**clasp2, CLIP-associating protein 2, Danio rerio [Q6NYW6]**

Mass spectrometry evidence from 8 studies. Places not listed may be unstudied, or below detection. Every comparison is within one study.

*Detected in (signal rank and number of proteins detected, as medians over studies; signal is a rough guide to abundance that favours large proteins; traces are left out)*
• retina [rank 140 of 1300 (1 study)]
• brain [rank 110 of 800 (1 study)]
• sperm [rank 670 of 4700 (1 study)]
• embryo [rank 2200 of 7700 (1 study)]
• eye [rank 1500 of 2700 (1 study)]
• larval trunk [rank 2800 of 5700 (1 study)]
• larva [rank 3100 of 6000 (1 study)]
• ventricle [rank 3100 of 5000 (1 study)]
• atrium [rank 3500 of 5300 (1 study)]